**Tesmin Tesmin, Mus musculus**

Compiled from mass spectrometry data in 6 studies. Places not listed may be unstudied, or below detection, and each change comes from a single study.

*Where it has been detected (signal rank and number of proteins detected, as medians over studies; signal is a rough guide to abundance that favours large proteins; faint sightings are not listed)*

round spermatids; #2200 of 7000 (1 study)
testis; #3300 of 7200 (4 studies, 2400 to 3800)

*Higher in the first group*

sorted male germ cells from mouse testis; zygotene vs leptotene spermatocytes: 13× (n=3)
sorted male germ cells from mouse testis; early pachytene vs zygotene spermatocytes: 2.7× (n=3)

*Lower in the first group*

sorted male germ cells from mouse testis; early diplotene vs late pachytene spermatocytes: 2.1× (n=3)

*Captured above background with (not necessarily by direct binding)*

anti-FLAG immunoprecipitates from testicular germ cells of mice; TESMIN-BioID2-FLAG transgenic Tesmin knockout vs wild type: quantified only in TESMIN-BioID2 (n=3)
streptavidin pull-downs from testicular germ cells of mice incubated with biotin; TESMIN-BioID2 transgenic Tesmin knockout vs wild type, 16 h biotin incubation: quantified only in TESMIN-BioID2 (n=2)
streptavidin pull-downs from testicular germ cells of mice injected with vehicle or biotin; TESMIN-BioID2 transgenic Tesmin knockout vs wild type, both biotin injected: quantified only in KO-BioID2 biotin (n=2)
streptavidin pull-downs from testicular germ cells of mice injected with vehicle or biotin; TESMIN-BioID2 transgenic Tesmin knockout vs wild type, both vehicle injected: quantified only in KO-BioID2 vehicle (n=2)